Heph Hephaestin in Rattus norvegicus

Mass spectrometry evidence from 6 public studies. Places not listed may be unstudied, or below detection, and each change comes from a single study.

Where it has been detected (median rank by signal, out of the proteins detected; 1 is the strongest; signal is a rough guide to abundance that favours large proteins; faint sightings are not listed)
* lung — rank 3400 of 7600 (2 studies, 3200 to 3600)
* heart primordium — rank 3400 of 7200 (1 study)
* lateral septum — rank 2600 of 3800 (1 study)
* neurointermediate lobe of pituitary — rank 4400 of 7800 (1 study)
* primitive heart tube — rank 4400 of 7100 (1 study)

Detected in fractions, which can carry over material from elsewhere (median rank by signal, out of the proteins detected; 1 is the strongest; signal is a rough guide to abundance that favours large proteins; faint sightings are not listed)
* cultured neuronal cells, culture medium — rank 640 of 2900 (1 study)